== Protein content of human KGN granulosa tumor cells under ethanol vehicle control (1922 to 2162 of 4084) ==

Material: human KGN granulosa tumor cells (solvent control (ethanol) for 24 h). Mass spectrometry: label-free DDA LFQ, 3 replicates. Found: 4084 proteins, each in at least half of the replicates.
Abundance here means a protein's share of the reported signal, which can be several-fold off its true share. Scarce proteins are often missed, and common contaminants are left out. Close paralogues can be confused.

rank,gene_name,protein,abundance (ppm)
1922,COASY,Bifunctional coenzyme A synthase,45
1923,COPS7A,COP9 signalosome complex subunit 7a,45
1924,ARMT1,Damage-control phosphatase ARMT1,45
1925,RETSAT,"All-trans-retinol 13,14-reductase",45
1926,UBE2O,(E3-independent) E2 ubiquitin-conjugating enzyme,45
1927,SLTM,SAFB-like transcription modulator,45
1928,GNL1,Guanine nucleotide-binding protein-like 1,45
1929,DNAJB4,DnaJ homolog subfamily B member 4,45
1930,MAP2K3,Dual specificity mitogen-activated protein kinase kinase 3,45
1931,STX4,Syntaxin-4,45
1932,STUB1,E3 ubiquitin-protein ligase CHIP,45
1933,DCTN3,Dynactin subunit 3,45
1934,GLIPR2,Golgi-associated plant pathogenesis-related protein 1,45
1935,SULT1A1/SULT1A2,Sulfotransferase 1A1,45
1936,NHLRC2,NHL repeat-containing protein 2,45
1937,PHF6,PHD finger protein 6,45
1938,DIP2B,Disco-interacting protein 2 homolog B,45
1939,CBX1,Chromobox protein homolog 1,45
1940,RAP2B,Ras-related protein Rap-2b,45
1941,DSP,Desmoplakin,45
1942,ADAM10,Disintegrin and metalloproteinase domain-containing protein 10,45
1943,STX7,Syntaxin-7,45
1944,HBS1L,HBS1-like protein,45
1945,LSM2,U6 snRNA-associated Sm-like protein LSm2,45
1946,GRPEL1,"GrpE protein homolog 1, mitochondrial",45
1947,PNPT1,"Polyribonucleotide nucleotidyltransferase 1, mitochondrial",44
1948,PAIP1,Polyadenylate-binding protein-interacting protein 1,44
1949,MSH6,DNA mismatch repair protein Msh6,44
1950,PRPS1,Ribose-phosphate pyrophosphokinase 1,44
1951,ASCC3,Activating signal cointegrator 1 complex subunit 3,44
1952,PUM3,Pumilio homolog 3,44
1953,NEK7,Serine/threonine-protein kinase Nek7,44
1954,SUPT5H,Transcription elongation factor SPT5,44
1955,SPECC1,Cytospin-B,44
1956,TNPO2,Transportin-2,44
1957,PMVK,Phosphomevalonate kinase,44
1958,CTBP2,C-terminal-binding protein 2,44
1959,PRPSAP1,Phosphoribosyl pyrophosphate synthase-associated protein 1,44
1960,ABCC3,ATP-binding cassette sub-family C member 3,44
1961,GUSB,Beta-glucuronidase,44
1962,CISD2,CDGSH iron-sulfur domain-containing protein 2,44
1963,OXCT1,"Succinyl-CoA:3-ketoacid coenzyme A transferase 1, mitochondrial",44
1964,UPP1,Uridine phosphorylase 1,44
1965,PPP1R14B,Protein phosphatase 1 regulatory subunit 14B,44
1966,SHTN1,Shootin-1,44
1967,ACADM,"Medium-chain specific acyl-CoA dehydrogenase, mitochondrial",44
1968,MYCBP,c-Myc-binding protein,44
1969,NMT2,Glycylpeptide N-tetradecanoyltransferase 2,44
1970,LMO7,LIM domain only protein 7,44
1971,FUCA1,Tissue alpha-L-fucosidase,44
1972,PTGIS,Prostacyclin synthase,44
1973,YTHDF2,YTH domain-containing family protein 2,44
1974,ATP6V1E1/ATP6V1E2,V-type proton ATPase subunit E 1,44
1975,NUMB,Protein numb homolog,43
1976,NUP153,Nuclear pore complex protein Nup153,43
1977,UBXN6,UBX domain-containing protein 6,43
1978,BLMH,Bleomycin hydrolase,43
1979,LYPLA1,Acyl-protein thioesterase 1,43
1980,SNX4,Sorting nexin-4,43
1981,GSTT2B/GSTT2,Glutathione S-transferase theta-2B,43
1982,CYB5R1,NADH-cytochrome b5 reductase 1,43
1983,PPME1,Protein phosphatase methylesterase 1,43
1984,PRKRA,Interferon-inducible double-stranded RNA-dependent protein kinase activator A,43
1985,SYNC,Syncoilin,43
1986,MTREX,Exosome RNA helicase MTR4,43
1987,VPS11,Vacuolar protein sorting-associated protein 11 homolog,43
1988,PHLDB1,Pleckstrin homology-like domain family B member 1,43
1989,ELP1,Elongator complex protein 1,43
1990,GTF2F2,General transcription factor IIF subunit 2,43
1991,SLC25A12,"Electrogenic aspartate/glutamate antiporter SLC25A12, mitochondrial",43
1992,FDXR,"NADPH:adrenodoxin oxidoreductase, mitochondrial",43
1993,CLPTM1,Putative lipid scramblase CLPTM1,43
1994,SH3PXD2B,SH3 and PX domain-containing protein 2B,43
1995,PPWD1,Peptidylprolyl isomerase domain and WD repeat-containing protein 1,43
1996,SDF2,Stromal cell-derived factor 2,43
1997,BST1,ADP-ribosyl cyclase/cyclic ADP-ribose hydrolase 2,43
1998,PPIC,Peptidyl-prolyl cis-trans isomerase C,43
1999,SORBS3,Vinexin,43
2000,UBE2L6,Ubiquitin/ISG15-conjugating enzyme E2 L6,43
2001,UBE2H,Ubiquitin-conjugating enzyme E2 H,43
2002,MCU,"Calcium uniporter protein, mitochondrial",42
2003,COMMD9,COMM domain-containing protein 9,42
2004,M6PR,Cation-dependent mannose-6-phosphate receptor,42
2005,RGS10,Regulator of G-protein signaling 10,42
2006,RAB13,Ras-related protein Rab-13,42
2007,MAP7D1,MAP7 domain-containing protein 1,42
2008,AP3S1,AP-3 complex subunit sigma-1,42
2009,ARMCX3,Armadillo repeat-containing X-linked protein 3,42
2010,ENOPH1,Enolase-phosphatase E1,42
2011,OGA,Protein O-GlcNAcase,42
2012,ITPRID2,Protein ITPRID2,42
2013,TMTC3,Protein O-mannosyl-transferase TMTC3,42
2014,CDH2,Cadherin-2,42
2015,SAP18,Histone deacetylase complex subunit SAP18,42
2016,BDH2,Dehydrogenase/reductase SDR family member 6,42
2017,NUB1,NEDD8 ultimate buster 1,42
2018,ACOX3,Peroxisomal acyl-coenzyme A oxidase 3,42
2019,SQOR,"Sulfide:quinone oxidoreductase, mitochondrial",42
2020,SPCS1,Signal peptidase complex subunit 1,42
2021,DPM1,Dolichol-phosphate mannosyltransferase subunit 1,42
2022,CLASP1,CLIP-associating protein 1,42
2023,LIMCH1,LIM and calponin homology domains-containing protein 1,41
2024,CD55,Complement decay-accelerating factor,41
2025,ARIH1,E3 ubiquitin-protein ligase ARIH1,41
2026,HAGH,"Hydroxyacylglutathione hydrolase, mitochondrial",41
2027,ABI1,Abl interactor 1,41
2028,COX6B1,Cytochrome c oxidase subunit 6B1,41
2029,GNAI1,Guanine nucleotide-binding protein G(i) subunit alpha-1,41
2030,CTNNBL1,Beta-catenin-like protein 1,41
2031,DCPS,m7GpppX diphosphatase,41
2032,DIS3L2,DIS3-like exonuclease 2,41
2033,CCDC124,Coiled-coil domain-containing protein 124,41
2034,ITM2B,Integral membrane protein 2B,41
2035,RAE1,mRNA export factor RAE1,41
2036,FAM3C,Protein FAM3C,40
2037,STAT6,Signal transducer and activator of transcription 6,40
2038,RAB11FIP5,Rab11 family-interacting protein 5,40
2039,ENSA,Alpha-endosulfine,40
2040,VPS4A,Vacuolar protein sorting-associated protein 4A,40
2041,NAA25,"N-alpha-acetyltransferase 25, NatB auxiliary subunit",40
2042,FN3KRP,Ketosamine-3-kinase,40
2043,AK4,"Adenylate kinase 4, mitochondrial",40
2044,SKIC8,Superkiller complex protein 8,40
2045,NT5C2,Cytosolic purine 5'-nucleotidase,40
2046,ARFGAP1,ADP-ribosylation factor GTPase-activating protein 1,40
2047,SLC25A1,"Tricarboxylate transport protein, mitochondrial",40
2048,TMEM205,Transmembrane protein 205,40
2049,SMC2,Structural maintenance of chromosomes protein 2,40
2050,EXOC6B,Exocyst complex component 6B,40
2051,SEC24A,Protein transport protein Sec24A,40
2052,NECAP2,Adaptin ear-binding coat-associated protein 2,40
2053,ANKRD17,Ankyrin repeat domain-containing protein 17,40
2054,ZW10,Centromere/kinetochore protein zw10 homolog,40
2055,STX12,Syntaxin-12,40
2056,CDK5RAP3,CDK5 regulatory subunit-associated protein 3,39
2057,DNAH5,Dynein axonemal heavy chain 5,39
2058,GAR1,H/ACA ribonucleoprotein complex subunit 1,39
2059,PIP4K2C,Phosphatidylinositol 5-phosphate 4-kinase type-2 gamma,39
2060,CAMK2G,Calcium/calmodulin-dependent protein kinase type II subunit gamma,39
2061,PRKAA1,5'-AMP-activated protein kinase catalytic subunit alpha-1,39
2062,RPS10,Small ribosomal subunit protein eS10,39
2063,GNL3,Guanine nucleotide-binding protein-like 3,39
2064,AKT1,RAC-alpha serine/threonine-protein kinase,39
2065,KIF13B,Kinesin-like protein KIF13B,39
2066,ARHGEF12,Rho guanine nucleotide exchange factor 12,39
2067,RAVER1,Ribonucleoprotein PTB-binding 1,39
2068,DAP3,Small ribosomal subunit protein mS29,39
2069,CASP8,Caspase-8,39
2070,TCEAL3/TCEAL5/TCEAL6,Transcription elongation factor A protein-like 3,39
2071,TBRG4,FAST kinase domain-containing protein 4,39
2072,AAMDC,Mth938 domain-containing protein,39
2073,NDUFA13,NADH dehydrogenase [ubiquinone] 1 alpha subcomplex subunit 13,39
2074,PPP4R1,Serine/threonine-protein phosphatase 4 regulatory subunit 1,39
2075,IDH3G,"Isocitrate dehydrogenase [NAD] subunit gamma, mitochondrial",39
2076,MRPL4,Large ribosomal subunit protein uL4m,39
2077,MRPL24,Large ribosomal subunit protein uL24m,39
2078,DDX39A,ATP-dependent RNA helicase DDX39A,39
2079,PHF5A,PHD finger-like domain-containing protein 5A,39
2080,ABR,Active breakpoint cluster region-related protein,39
2081,ADAM17,Disintegrin and metalloproteinase domain-containing protein 17,38
2082,TM9SF2,Transmembrane 9 superfamily member 2,38
2083,SMARCA4,SWI/SNF-related matrix-associated actin-dependent regulator of chromatin subfamily A member 4,38
2084,COL4A1,Collagen alpha-1(IV) chain,38
2085,NDUFS5,NADH dehydrogenase [ubiquinone] iron-sulfur protein 5,38
2086,TRMT10C,tRNA methyltransferase 10 homolog C,38
2087,TEX10,Testis-expressed protein 10,38
2088,SCRIB,Protein scribble homolog,38
2089,NOP2,28S rRNA (cytosine(4447)-C(5))-methyltransferase,38
2090,DNAJB1,DnaJ homolog subfamily B member 1,38
2091,DCTD,Deoxycytidylate deaminase,38
2092,AKAP12,A-kinase anchor protein 12,38
2093,ADSL,Adenylosuccinate lyase,38
2094,NDUFS6,"NADH dehydrogenase [ubiquinone] iron-sulfur protein 6, mitochondrial",37
2095,ISOC1,Isochorismatase domain-containing protein 1,37
2096,QDPR,Dihydropteridine reductase,37
2097,EIF2B2,Translation initiation factor eIF2B subunit beta,37
2098,UQCRH/UQCRHL,"Cytochrome b-c1 complex subunit 6, mitochondrial",37
2099,STIM1,Stromal interaction molecule 1,37
2100,TCIRG1,V-type proton ATPase 116 kDa subunit a 3,37
2101,PDE12,"2',5'-phosphodiesterase 12",37
2102,ELAC2,Zinc phosphodiesterase ELAC protein 2,37
2103,WBP11,WW domain-binding protein 11,37
2104,NDUFV2,"NADH dehydrogenase [ubiquinone] flavoprotein 2, mitochondrial",37
2105,USP10,Ubiquitin carboxyl-terminal hydrolase 10,37
2106,SNRPA1,U2 small nuclear ribonucleoprotein A',37
2107,VPS45,Vacuolar protein sorting-associated protein 45,37
2108,IMPDH1,Inosine-5'-monophosphate dehydrogenase 1,37
2109,ITGA6,Integrin alpha-6,37
2110,BYSL,Bystin,37
2111,NOC2L,Nucleolar complex protein 2 homolog,37
2112,CSTF1,Cleavage stimulation factor subunit 1,37
2113,NDUFB10,NADH dehydrogenase [ubiquinone] 1 beta subcomplex subunit 10,36
2114,GTPBP4,GTP-binding protein 4,36
2115,NDUFA8,NADH dehydrogenase [ubiquinone] 1 alpha subcomplex subunit 8,36
2116,PPCS,Phosphopantothenate--cysteine ligase,36
2117,ATP6V1G1,V-type proton ATPase subunit G 1,36
2118,RPRD1B,Regulation of nuclear pre-mRNA domain-containing protein 1B,36
2119,FTSJ3,pre-rRNA 2'-O-ribose RNA methyltransferase FTSJ3,36
2120,MRPS31,Small ribosomal subunit protein mS31,36
2121,EFL1,Elongation factor-like GTPase 1,36
2122,KIF2A,Kinesin-like protein KIF2A,36
2123,MAPK14,Mitogen-activated protein kinase 14,36
2124,BAZ1B,Tyrosine-protein kinase BAZ1B,36
2125,AACS,Acetoacetyl-CoA synthetase,36
2126,PRPSAP2,Phosphoribosyl pyrophosphate synthase-associated protein 2,36
2127,TUBA1C,Tubulin alpha-1C chain,36
2128,LLGL1,Lethal(2) giant larvae protein homolog 1,36
2129,ARHGEF10,Rho guanine nucleotide exchange factor 10,36
2130,TGM2,Protein-glutamine gamma-glutamyltransferase 2,36
2131,ABCF3,ATP-binding cassette sub-family F member 3,36
2132,HMGB3,High mobility group protein B3,36
2133,USP15,Ubiquitin carboxyl-terminal hydrolase 15,36
2134,NDUFC2,NADH dehydrogenase [ubiquinone] 1 subunit C2,35
2135,SH2D4A,SH2 domain-containing protein 4A,35
2136,NOLC1,Nucleolar and coiled-body phosphoprotein 1,35
2137,PPP6R3,Serine/threonine-protein phosphatase 6 regulatory subunit 3,35
2138,YARS2,"Tyrosine--tRNA ligase, mitochondrial",35
2139,RTN1,Reticulon-1,35
2140,HSBP1,Heat shock factor-binding protein 1,35
2141,LGMN,Legumain,35
2142,HEBP2,Heme-binding protein 2,35
2143,NAGLU,Alpha-N-acetylglucosaminidase,35
2144,HMGCL,"Hydroxymethylglutaryl-CoA lyase, mitochondrial",35
2145,ARPC1A,Actin-related protein 2/3 complex subunit 1A,35
2146,SNRPB2,U2 small nuclear ribonucleoprotein B'',35
2147,IKBKG,NF-kappa-B essential modulator,35
2148,ASAH1,Acid ceramidase,35
2149,TACO1,Translational activator of cytochrome c oxidase 1,35
2150,PPP1R13L,RelA-associated inhibitor,35
2151,SGPL1,Sphingosine-1-phosphate lyase 1,35
2152,TBC1D5,TBC1 domain family member 5,35
2153,PATL1,Protein PAT1 homolog 1,35
2154,POP1,Ribonucleases P/MRP protein subunit POP1,34
2155,CBFB,Core-binding factor subunit beta,34
2156,DYNLL2,"Dynein light chain 2, cytoplasmic",34
2157,UFC1,Ubiquitin-fold modifier-conjugating enzyme 1,34
2158,NOC3L,Nucleolar complex protein 3 homolog,34
2159,TOLLIP,Toll-interacting protein,34
2160,ARPC5L,Actin-related protein 2/3 complex subunit 5-like protein,34
2161,SPPL2A,Signal peptide peptidase-like 2A,34
2162,FAHD2A/FAHD2B,"Oxaloacetate tautomerase FAHD2A, mitochondrial",34